## typA (GTP-binding protein TypA/BipA) in Mycolicibacterium smegmatis

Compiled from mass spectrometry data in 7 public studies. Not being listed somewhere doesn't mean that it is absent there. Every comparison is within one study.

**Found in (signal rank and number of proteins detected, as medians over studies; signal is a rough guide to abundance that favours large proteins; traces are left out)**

- cultured cells [no. 210 of 3200 (6 studies, 110 to 700)]

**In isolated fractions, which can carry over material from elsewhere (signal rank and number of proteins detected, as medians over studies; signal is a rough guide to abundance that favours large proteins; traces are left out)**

- cultured cells, soluble fraction [no. 61 of 1600 (1 study)]
- cultured cells, ribosomes [no. 500 of 3100 (1 study)]